# Protein changes in mouse Hoxb8-derived macrophages 24 h after LPS [1-286 of 573]

Macrophages differentiated with M-CSF from mouse Hoxb8 progenitors were treated with 100 ng/ml LPS for 24 h and compared with untreated cells. LPS signals through TLR4 via both MyD88 and TRIF, which drives inflammatory cytokines and type I interferon. In this study that first exposure induces endotoxin tolerance while priming the cells for stronger responses through TLR7.

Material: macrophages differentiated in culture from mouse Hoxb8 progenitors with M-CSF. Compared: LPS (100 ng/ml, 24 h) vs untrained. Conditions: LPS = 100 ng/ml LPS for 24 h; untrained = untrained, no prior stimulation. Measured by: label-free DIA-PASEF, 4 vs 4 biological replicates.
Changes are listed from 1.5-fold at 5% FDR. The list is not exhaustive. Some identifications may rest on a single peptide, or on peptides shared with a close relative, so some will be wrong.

Of 5347 proteins compared, 394 were higher and 179 lower in “LPS” than in “untrained”.

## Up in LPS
Gene,Protein,Fold
Gbp2,Guanylate-binding protein 2,91×
Ifit1,Antiviral innate immune response effector IFIT1,80×
Ifit2,Interferon-induced protein with tetratricopeptide repeats 2,70×
Cmpk2,"UMP-CMP kinase 2, mitochondrial",68×
Ifit3,Interferon-induced protein with tetratricopeptide repeats 3,53×
Rsad2,S-adenosylmethionine-dependent nucleotide dehydratase RSAD2,43×
Isg15,Ubiquitin-like protein ISG15,32×
Pyhin1,Pyrin and HIN domain-containing protein 1,30×
Acod1,Cis-aconitate decarboxylase,30×
Nmes1,Normal mucosa of esophagus-specific gene 1 protein,22×
Clec4e,C-type lectin domain family 4 member E,21×
Usp18,Ubl carboxyl-terminal hydrolase 18,20×
Zbp1,Z-DNA-binding protein 1,18×
Gbp6,Guanylate-binding protein 6,16×
Icam1,Intercellular adhesion molecule 1,14×
Upp1,Uridine phosphorylase 1,13×
Marcksl1,MARCKS-related protein,13×
Gbp4,Guanylate-binding protein 4,12×
Sp140,,12×
Ifi47,,11×
Bst2,Bone marrow stromal antigen 2,11×
Cst7,Cystatin-F,11×
Phf11,PHD finger protein 11,11×
Mnda,,9.5×
Cd274,Programmed cell death 1 ligand 1,9.4×
Ifih1,Interferon-induced helicase C domain-containing protein 1,9.3×
Trim30a,Tripartite motif-containing protein 30A,8.7×
Ly6e,Lymphocyte antigen 6E,8.5×
Gch1,GTP cyclohydrolase 1,8.4×
Slfn5,Schlafen family member 5,8.4×
Igtp,Immunity-related GTPase family M protein 3,8.2×
Fabp3,"Fatty acid-binding protein, heart",8.2×
Ccl4,C-C motif chemokine 4,8.1×
Gm4951,,7.4×
Oasl2,2'-5'-oligoadenylate synthase-like protein 2,7.3×
Cd86,T-lymphocyte activation antigen CD86,7.3×
Enpp4,Bis(5'-adenosyl)-triphosphatase enpp4,7.3×
Ccl12,C-C motif chemokine 12,7.2×
Slamf7,SLAM family member 7,7.1×
Xaf1,XIAP-associated factor 1,7.1×
Trex1,Three-prime repair exonuclease 1,6.8×
Tap1,Antigen peptide transporter 1,6.6×
Gbp7,Guanylate-binding protein 7,6.5×
Irgm2,Immunity-related GTPase family M protein 2,6.4×
Ddx58,,6.2×
Sp110,Sp110 nuclear body protein,6.2×
Slfn2,Schlafen family member 2,6×
Nt5c3a,Cytosolic 5'-nucleotidase 3A,6×
Tor3a,Torsin-3A,5.7×
H2-K1,,5.7×
H2-T23,"H-2 class I histocompatibility antigen, D-37 alpha chain",5.6×
Sqstm1,Sequestosome-1,5.5×
Fas,Tumor necrosis factor receptor superfamily member 6,5.4×
Il1rn,Interleukin-1 receptor antagonist protein,5.2×
Acsl1,Long-chain-fatty-acid--CoA ligase 1,5.1×
Trafd1,TRAF-type zinc finger domain-containing protein 1,5.1×
Tap2,Antigen peptide transporter 2,4.9×
Sp100,Nuclear autoantigen Sp-100,4.9×
Cd38,ADP-ribosyl cyclase/cyclic ADP-ribose hydrolase 1,4.9×
Stat2,Signal transducer and activator of transcription 2,4.8×
Dtx3l,E3 ubiquitin-protein ligase DTX3L,4.7×
Oas2,2'-5'-oligoadenylate synthase 2,4.7×
Nos2,"Nitric oxide synthase, inducible",4.7×
Tapbp,Tapasin,4.6×
Parp14,Protein mono-ADP-ribosyltransferase PARP14,4.6×
Junb,Transcription factor JunB,4.5×
Tlr2,Toll-like receptor 2,4.4×
Mtus1,Microtubule-associated tumor suppressor 1 homolog,4.3×
Thbs1,Thrombospondin-1,4.2×
Irgm1,Immunity-related GTPase family M protein 1,4.2×
Tlr3,Toll-like receptor 3,4.2×
Fcgr1,High affinity immunoglobulin gamma Fc receptor I,4.1×
Cd302,CD302 antigen,4.1×
Ifi204,Interferon-activable protein 204,3.9×
Mov10,Putative helicase MOV-10,3.9×
Stat1,Signal transducer and activator of transcription 1,3.9×
H2-D1,,3.9×
Ca13,Carbonic anhydrase 13,3.8×
Ifitm3,Interferon-induced transmembrane protein 3,3.8×
Tax1bp1,Tax1-binding protein 1 homolog,3.7×
Sod2,"Superoxide dismutase [Mn], mitochondrial",3.7×
Fcgr4,Low affinity immunoglobulin gamma Fc region receptor III-A,3.7×
Rnf213,E3 ubiquitin-protein ligase RNF213,3.7×
Parp9,Protein mono-ADP-ribosyltransferase PARP9,3.7×
Nmi,N-myc-interactor,3.6×
Snapc4,snRNA-activating protein complex subunit 4,3.6×
Rab11fip1,Rab11 family-interacting protein 1,3.6×
Daxx,Death domain-associated protein 6,3.6×
Itgal,Integrin alpha-L,3.5×
Ninj1,Ninjurin-1,3.5×
Ifi203,Interferon-activable protein 203,3.5×
Cebpb,CCAAT/enhancer-binding protein beta,3.4×
Pnp,Purine nucleoside phosphorylase,3.4×
Apobec3,DNA dC->dU-editing enzyme APOBEC-3,3.4×
Oas3,2'-5'-oligoadenylate synthase 3,3.3×
Ifi35,Interferon-induced 35 kDa protein homolog,3.3×
Epsti1,Epithelial-stromal interaction protein 1,3.2×
Gvin1,Interferon-induced very large GTPase 1,3.2×
Clec4d,C-type lectin domain family 4 member D,3.2×
Cyba,Cytochrome b-245 light chain,3.2×
Lgals3bp,Galectin-3-binding protein,3.1×
Zcchc2,Zinc finger CCHC domain-containing protein 2,3.1×
Filip1l,Filamin A-interacting protein 1-like,3.1×
Rasa4,Ras GTPase-activating protein 4,3.1×
Jak2,Tyrosine-protein kinase JAK2,3.1×
Adar,Double-stranded RNA-specific adenosine deaminase,3.1×
Dhx58,ATP-dependent RNA helicase DHX58,3.1×
Disc1,Disrupted in schizophrenia 1 homolog,3.1×
Abcc5,ATP-binding cassette sub-family C member 5,3×
Stx11,Syntaxin-11,3×
Samhd1,Deoxynucleoside triphosphate triphosphohydrolase SAMHD1,3×
Top2a,DNA topoisomerase 2-alpha,3×
Lgals9,Galectin-9,3×
Aldh1b1,"Aldehyde dehydrogenase X, mitochondrial",3×
Pml,Protein PML,2.9×
Cd69,Early activation antigen CD69,2.9×
Tlr9,Toll-like receptor 9,2.9×
Eif2ak2,"Interferon-induced, double-stranded RNA-activated protein kinase",2.9×
P4ha1,Prolyl 4-hydroxylase subunit alpha-1,2.9×
Marcks,Myristoylated alanine-rich C-kinase substrate,2.9×
Nfkb2,Nuclear factor NF-kappa-B p100 subunit,2.8×

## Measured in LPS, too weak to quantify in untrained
Gene name,Name,Replicates detected
Isg20,Interferon-stimulated gene 20 kDa protein,4/4
Cd40,Tumor necrosis factor receptor superfamily member 5,4/4
Cxcl10,C-X-C motif chemokine 10,4/4
Slfn4,,4/4
H2-T24,,4/4
Ifit3b,,4/4
Oasl1,2'-5'-oligoadenylate synthase-like protein 1,4/4
Il15ra,Interleukin-15 receptor subunit alpha,4/4
Il1a,Interleukin-1 alpha,4/4
Slfn1,Schlafen family member 1,4/4
Il18bp,Interleukin-18-binding protein,4/4
Rilpl1,RILP-like protein 1,4/4
Lipg,Endothelial lipase,4/4
Cnn3,Calponin-3,4/4
Cxcl2,C-X-C motif chemokine 2,4/4
Pou3f1,"POU domain, class 3, transcription factor 1",4/4
Ms4a6b,Membrane-spanning 4-domains subfamily A member 6B,4/4
Ifi44,Interferon-induced protein 44,4/4
Slc7a2,Cationic amino acid transporter 2,4/4
Fgl2,Fibroleukin,4/4
Clic5,Chloride intracellular channel protein 5,4/4
H2-M2,,4/4
Tent5a,Terminal nucleotidyltransferase 5A,4/4
Mbd4,Methyl-CpG-binding domain protein 4,4/4
Ptgs2,Prostaglandin G/H synthase 2,4/4
Src,Proto-oncogene tyrosine-protein kinase Src,4/4
Slc15a3,Solute carrier family 15 member 3,4/4
Trim30d,,4/4
Ms4a6c,Membrane-spanning 4-domains subfamily A member 6C,4/4
Slamf9,SLAM family member 9,4/4

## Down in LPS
Symbol,Name,Fold
Kif15,Kinesin-like protein KIF15,9.4×
C5ar1,C5a anaphylatoxin chemotactic receptor 1,4.7×
Clec5a,C-type lectin domain family 5 member A,4.3×
Nrp1,Neuropilin-1,4.2×
Cdk1,Cyclin-dependent kinase 1,4×
Dhrs3,Short-chain dehydrogenase/reductase 3,4×
Cd93,Complement component C1q receptor,3.9×
Mak16,Protein MAK16 homolog,3.8×
Mki67,Proliferation marker protein Ki-67,3.7×
Txnip,Thioredoxin-interacting protein,3.5×
Myo7a,Unconventional myosin-VIIa,3.4×
Stard4,StAR-related lipid transfer protein 4,3.3×
Csf1r,Macrophage colony-stimulating factor 1 receptor,3.3×
Cyp51a1,Lanosterol 14-alpha demethylase,3.3×
Ccnd1,G1/S-specific cyclin-D1,3.1×
Morc2a,ATPase MORC2A,3×
Jun,Transcription factor Jun,3×
Hmgn2,Non-histone chromosomal protein HMG-17,3×
Sdf4,45 kDa calcium-binding protein,2.8×
Prkaca,cAMP-dependent protein kinase catalytic subunit alpha,2.8×
Hmgcr,3-hydroxy-3-methylglutaryl-coenzyme A reductase,2.8×
Lpl,Lipoprotein lipase,2.8×
Rpf1,Ribosome production factor 1,2.7×
Pcna,Proliferating cell nuclear antigen,2.7×
Cep55,Centrosomal protein of 55 kDa,2.5×
Dimt1,Dimethyladenosine transferase,2.4×
Znf706,Zinc finger protein 706,2.4×
Pbk,Lymphokine-activated killer T-cell-originated protein kinase,2.4×
Rrm1,Ribonucleoside-diphosphate reductase large subunit,2.3×
Lias,"Lipoyl synthase, mitochondrial",2.3×
Tns1,Tensin-1,2.3×
Mgmt,Methylated-DNA--protein-cysteine methyltransferase,2.2×
Ncoa4,Nuclear receptor coactivator 4,2.2×
Cdkn2a,,2.2×
Dhx37,,2.1×
Cgnl1,Cingulin-like protein 1,2.1×
Ppic,Peptidyl-prolyl cis-trans isomerase C,2.1×
Aplp2,Amyloid beta precursor like protein 2,2.1×
Far1,Fatty acyl-CoA reductase 1,2.1×
2610301B20Rik,,2.1×
Spp1,Osteopontin,2.1×
Ndufa4,Cytochrome c oxidase subunit NDUFA4,2.1×
Plau,Urokinase-type plasminogen activator,2×
Ncapd3,Condensin-2 complex subunit D3,2×
Glul,Glutamine synthetase,2×
Nsd2,Histone-lysine N-methyltransferase NSD2,1.9×
Setd1a,Histone-lysine N-methyltransferase SETD1A,1.9×
Cdkal1,Threonylcarbamoyladenosine tRNA methylthiotransferase,1.9×
Fbxo28,F-box only protein 28,1.9×
Brd1,Bromodomain-containing protein 1,1.9×
Cetn3,Centrin-3,1.9×
Rpa2,Replication protein A 32 kDa subunit,1.9×
Jade2,E3 ubiquitin-protein ligase Jade-2,1.9×
Mcm3,DNA replication licensing factor MCM3,1.9×
Gtf2i,General transcription factor II-I,1.9×
Lrp1,Prolow-density lipoprotein receptor-related protein 1,1.9×
Fam98c,,1.9×
Mfn1,Mitofusin-1,1.9×
Antxr2,Anthrax toxin receptor 2,1.9×
Ap1g2,AP-1 complex subunit gamma-like 2,1.9×
Adam8,Disintegrin and metalloproteinase domain-containing protein 8,1.9×
Nob1,RNA-binding protein NOB1,1.9×
Mcm2,DNA replication licensing factor MCM2,1.9×
Noc3l,Nucleolar complex protein 3 homolog,1.8×
Hfe,Hereditary hemochromatosis protein homolog,1.8×
Mcm5,DNA replication licensing factor MCM5,1.8×
Mgat5,"Alpha-1,6-mannosylglycoprotein 6-beta-N-acetylglucosaminyltransferase A",1.8×
Fgd3,"FYVE, RhoGEF and PH domain-containing protein 3",1.8×
Dnajc24,DnaJ homolog subfamily C member 24,1.8×
Coq6,"Ubiquinone biosynthesis monooxygenase COQ6, mitochondrial",1.8×
Itga6,Integrin alpha-6,1.8×
Rbm19,Probable RNA-binding protein 19,1.8×
Cdk18,Cyclin-dependent kinase 18,1.8×
Trem2,Triggering receptor expressed on myeloid cells 2,1.8×
Dhcr24,Delta(24)-sterol reductase,1.8×
Dnmt1,DNA (cytosine-5)-methyltransferase 1,1.8×
Jmjd1c,Probable JmjC domain-containing histone demethylation protein 2C,1.7×
Atad2,ATPase family AAA domain-containing protein 2,1.7×
Trmt112,Multifunctional methyltransferase subunit TRM112-like protein,1.7×
Plin2,Perilipin-2,1.7×
Nsa2,Ribosome biogenesis protein NSA2 homolog,1.7×
Itgax,Integrin alpha-X,1.7×
Eif1ad,Probable RNA-binding protein EIF1AD,1.7×
RO60,RNA-binding protein Ro60,1.7×
Evi2a,Protein EVI2A,1.7×
Nolc1,Nucleolar and coiled-body phosphoprotein 1,1.7×
Gna12,Guanine nucleotide-binding protein subunit alpha-12,1.7×
Ndufs3,"NADH dehydrogenase [ubiquinone] iron-sulfur protein 3, mitochondrial",1.7×
Mcm6,DNA replication licensing factor MCM6,1.7×
Cluh,Clustered mitochondria protein homolog,1.7×
Hspbp1,Hsp70-binding protein 1,1.7×
Ftl1,Ferritin light chain 1,1.7×
Abcf3,ATP-binding cassette sub-family F member 3,1.7×
Maf,Transcription factor Maf,1.7×
Rpf2,Ribosome production factor 2 homolog,1.7×
Rars2,"Probable arginine--tRNA ligase, mitochondrial",1.7×
Cirbp,Cold-inducible RNA-binding protein,1.7×
Rgs18,Regulator of G-protein signaling 18,1.7×
Colec12,Collectin-12,1.7×
Ddx21,Nucleolar RNA helicase 2,1.7×
Noc2l,Nucleolar complex protein 2 homolog,1.7×
Cdc73,Parafibromin,1.7×
Mcm4,DNA replication licensing factor MCM4,1.7×
Rrs1,Ribosome biogenesis regulatory protein homolog,1.7×
Chek2,Serine/threonine-protein kinase Chk2,1.7×
Utp20,Small subunit processome component 20 homolog,1.7×
Dut,Deoxyuridine 5'-triphosphate nucleotidohydrolase,1.6×
Kdm2a,Lysine-specific demethylase 2A,1.6×
Kat7,Histone acetyltransferase KAT7,1.6×
Hira,Protein HIRA,1.6×
Nifk,MKI67 FHA domain-interacting nucleolar phosphoprotein,1.6×
Pum3,Pumilio homolog 3,1.6×
Efcab14,EF-hand calcium-binding domain-containing protein 14,1.6×
Ndufa2,NADH dehydrogenase [ubiquinone] 1 alpha subcomplex subunit 2,1.6×
Ttc5,Tetratricopeptide repeat protein 5,1.6×
Clec12a,C-type lectin domain family 12 member A,1.6×
Mdc1,Mediator of DNA damage checkpoint protein 1,1.6×
Pcbp2,Poly(rC)-binding protein 2,1.6×
Rfc1,Replication factor C subunit 1,1.6×
Ints14,Integrator complex subunit 14,1.6×

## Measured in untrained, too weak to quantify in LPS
Gene,Description,Replicates detected
Exosc6,Exosome complex component MTR3,4/4
Ube2c,Ubiquitin-conjugating enzyme E2 C,4/4
Tk1,"Thymidine kinase, cytosolic",4/4
Mid1ip1,Mid1-interacting protein 1,4/4
Cdca8,Borealin,4/4
Nuf2,Kinetochore protein Nuf2,4/4
Pclaf,PCNA-associated factor,4/4
Chaf1a,Chromatin assembly factor 1 subunit A,4/4
Anln,Anillin,4/4
Fam111a,Serine protease FAM111A,4/4
Ccnb1,G2/mitotic-specific cyclin-B1,4/4
Kif2c,Kinesin-like protein KIF2C,4/4
Il10rb,Interleukin-10 receptor subunit beta,4/4
Tacc3,Transforming acidic coiled-coil-containing protein 3,4/4
Kif4,Chromosome-associated kinesin KIF4,4/4

The rise is dominated by interferon-stimulated proteins (IFIT1–3, ISG15, RSAD2, GBPs, ZBP1), together with LPS-response proteins such as ACOD1, CD40, IL-1α, CXCL10 and PD-L1. Proliferation markers fall: Ki-67, CDK1 and PCNA decrease, and cyclin B1 and thymidine kinase are not detected after treatment. M-CSF receptor and the sterol-synthesis enzymes HMGCR and CYP51A1 are also lower.